Title: Ntn4 (Netrin-4), Mus musculus

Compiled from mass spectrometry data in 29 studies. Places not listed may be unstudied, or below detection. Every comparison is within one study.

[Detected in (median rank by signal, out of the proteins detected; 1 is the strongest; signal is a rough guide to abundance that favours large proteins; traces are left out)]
• kidney glomerulus | rank 120 of 8800 (1 study)
• middle cerebral artery | rank 570 of 1100 (1 study)
• nucleus pulposus | rank 1200 of 4300 (1 study)
• GT1-7 cells | rank 1300 of 4200 (1 study)
• aortic root | rank 970 of 2400 (1 study)
• glomerulus | rank 1700 of 7400 (2 studies)
• small mesenteric artery | rank 740 of 1100 (1 study)
• aorta | rank 2000 of 4800 (1 study)
• superior mesenteric artery | rank 1500 of 2400 (1 study)
• thoracic aorta | rank 2700 of 7900 (1 study)
• lung | rank 2800 of 8500 (4 studies, 1800 to 3400)
• sciatic nerve | rank 2700 of 6700 (2 studies, 1600 to 3800)
• kidney | rank 2500 of 6000 (9 studies, middle half 2000 to 3500)
• podocytes | rank 3400 of 7400 (1 study)
• glomeruli | rank 4900 of 9700 (1 study)
• brain | rank 6000 of 11000 (1 study)
• lung fibroblasts | rank 4900 of 7100 (1 study)

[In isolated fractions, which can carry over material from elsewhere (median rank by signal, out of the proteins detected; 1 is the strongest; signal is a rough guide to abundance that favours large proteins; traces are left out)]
• brain endothelial cells, extracellular vesicles | rank 1300 of 4900 (1 study)
• kidney, nuclear extract | rank 2100 of 7200 (1 study)

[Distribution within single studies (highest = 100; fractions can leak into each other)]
• liver 100, kidney 40, brain 31
• sciatic nerve 100

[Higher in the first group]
• smooth muscle Srf knockout vs Cre-negative control — whole aorta of Srf-floxed mice treated with tamoxifen — 1.8× (n=6)
• 4 weeks vs 1 week of age — kidney of C57BL/6J mice — 2.3× (n=10)
• smooth muscle-specific LRP1 knockout vs wild type — superior mesenteric artery of 14-week-old mice — 1.8× (n=4)

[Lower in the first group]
• 32 °C vs 37 °C, both in 350 mOsm/l medium — quiescent primary lung fibroblasts from mice, grown to confluence in culture — 1.5× (n=2)

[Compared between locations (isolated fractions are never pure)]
• kidney vs liver, ZT4 — Mus musculus nuclear extract — quantified only in Kidney ZT4 (n=3)
• kidney vs liver, ZT7 — Mus musculus nuclear extract — quantified only in Kidney ZT7 (n=3)
• liver vs brain — Mus musculus — 3.2× higher (n=2)
• lung vs liver, ZT7 — Mus musculus nuclear extract — quantified only in Lung ZT7 (n=3)
• lung vs liver, ZT10 — Mus musculus nuclear extract — quantified only in Lung ZT10 (n=3)